**Bos taurus FARP1 FERM, ARHGEF and pleckstrin domain-containing protein 1**

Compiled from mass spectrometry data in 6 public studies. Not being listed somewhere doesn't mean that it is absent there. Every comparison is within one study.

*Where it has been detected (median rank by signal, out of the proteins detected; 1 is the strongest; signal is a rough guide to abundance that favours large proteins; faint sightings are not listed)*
  kidney; #280 of 5200 (1 study)
  arcuate nucleus; #540 of 4300 (1 study)
  anterior pituitary; #590 of 3800 (1 study)
  myoblasts; #2000 of 4800 (1 study)
  granulosa cells; #1900 of 4100 (1 study)

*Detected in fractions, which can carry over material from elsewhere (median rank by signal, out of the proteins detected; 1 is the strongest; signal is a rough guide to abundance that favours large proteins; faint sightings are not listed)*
  uterine fluid, extracellular vesicles; #380 of 2100 (1 study)

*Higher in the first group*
  primary bovine myoblast lines derived from skeletal muscle and expanded in culture | conventional differentiation medium vs undifferentiated myoblasts in myoblast medium | 1.4× (n=2)